Serum small-molecule changes in children during Plasmodium falciparum malaria versus before infection, positive-ion LC-MS

Serum from children in rural Burkina Faso was compared between samples taken at enrolment, before any Plasmodium falciparum infection, and samples taken later from the cohort during clinical malaria. In the blood stage the parasite lives inside red blood cells, digesting hemoglobin and rupturing the cells, which triggers systemic inflammation. Metabolites were measured by untargeted reversed-phase UPLC-MS/MS in positive ion mode.

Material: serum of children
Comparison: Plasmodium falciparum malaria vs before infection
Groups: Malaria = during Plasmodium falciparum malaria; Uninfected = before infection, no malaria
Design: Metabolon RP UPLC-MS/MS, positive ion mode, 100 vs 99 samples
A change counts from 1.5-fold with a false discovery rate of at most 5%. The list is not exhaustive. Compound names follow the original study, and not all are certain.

Of 246 compounds compared, 24 were higher and 36 lower in “Malaria” than in “Uninfected”.

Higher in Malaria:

| metabolite | fold | q |
| --- | --- | --- |
| Urobilin | 5.1x | 0.0009 |
| Formiminoglutamic acid | 4.5x | 2e-24 |
| CAR 18:1;DC | 3.6x | 3e-13 |
| Bilirubin | 3x | 4e-27 |
| Biliverdin | 2.9x | 1e-24 |
| CAR 6:0;DC | 2.5x | 1e-14 |
| Picolinic acid | 2.3x | 5e-16 |
| Guanosine | 2.2x | 0.0008 |
| gamma-Glutamylphenylalanine | 2x | 9e-25 |
| Adenine | 1.9x | 3e-24 |
| 3-Methylcytidine | 1.8x | 5e-13 |
| Kynurenine | 1.8x | 2e-27 |
| Hercynine | 1.7x | 1e-08 |
| S-Sulfocysteine | 1.7x | 2e-13 |
| CAR 5:0 | 1.7x | 4e-11 |
| 2-Oxoarginine | 1.6x | 2e-12 |
| 3-Ureidopropionic acid | 1.6x | 6e-18 |
| N1,N12-Diacetylspermine | 1.6x | 8e-06 |
| Quinolinic acid | 1.6x | 9e-11 |
| Phenylalanine | 1.5x | 1e-30 |
| Urea | 1.5x | 3e-16 |
| N-Acetylputrescine | 1.5x | 6e-23 |
| Anthranilic acid | 1.5x | 6e-10 |
| N-Acetylmethionine sulfoxide | 1.5x | 4e-08 |

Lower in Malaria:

| molecule | fold | q |
| --- | --- | --- |
| Glycylvaline | 3.8x | 3e-19 |
| Nicotinamide | 3.1x | 1e-22 |
| 2-Hydroxyglutaric acid | 2.7x | 1e-30 |
| CAR 18:0 | 2.6x | 2e-29 |
| CAR 16:0 | 2.5x | 1e-30 |
| CAR 14:0 | 2.2x | 2e-13 |
| gamma-Glutamylglutamic acid | 2.1x | 8e-17 |
| CAR 18:2 | 2.1x | 2e-25 |
| Spermidine | 2x | 2e-10 |
| Heme | 2x | 5e-09 |
| N1-Methyl-4-pyridone-3-carboxamide | 2x | 7e-10 |
| CAR 14:1 | 2x | 3e-06 |
| gamma-Glutamylmethionine | 1.9x | 2e-22 |
| CAR 16:1 | 1.9x | 5e-12 |
| S-Methylmethionine | 1.9x | 0.03 |
| N1-Methyl-2-pyridone-5-carboxamide | 1.9x | 1e-08 |
| CAR 20:4 | 1.8x | 7e-10 |
| CAR 12:0 | 1.8x | 6e-07 |
| Sphingosine 1-phosphate | 1.8x | 3e-30 |
| gamma-Glutamylcitrulline | 1.8x | 3e-11 |
| gamma-Glutamylalanine | 1.8x | 1e-13 |
| CAR 18:1 | 1.8x | 3e-14 |
| CAR 20:0 | 1.8x | 2e-10 |
| 1-Methylnicotinamide | 1.8x | 4e-08 |
| N-alpha-Acetylornithine | 1.8x | 1e-16 |
| Hypotaurine | 1.7x | 5e-20 |
| CAR 20:2 | 1.7x | 3e-06 |
| 2-Aminoheptanoic acid | 1.7x | 8e-13 |
| beta-Cryptoxanthin | 1.6x | 6e-08 |
| Sphinganine 1-phosphate | 1.6x | 3e-14 |
| Prolylglycine | 1.6x | 3e-06 |
| 2-Aminooctanoic acid | 1.6x | 2e-05 |
| Guanidoacetic acid | 1.6x | 2e-14 |
| CAR 20:3 | 1.6x | 7e-06 |
| Retinol | 1.6x | 8e-19 |
| Dimethyl sulfone | 1.5x | 0.0002 |

Heme breakdown products rise together, with urobilin, bilirubin and biliverdin up roughly 3 to 5-fold, in keeping with red cell destruction. Kynurenine, quinolinic acid, picolinic acid and anthranilic acid also increase, pointing to interferon-driven tryptophan catabolism along the kynurenine pathway, while long-chain acylcarnitines (CAR 14:0 to CAR 20:4) fall. The two samplings were taken at different times, so diet, fasting during illness and any treatment given for fever may add to the differences.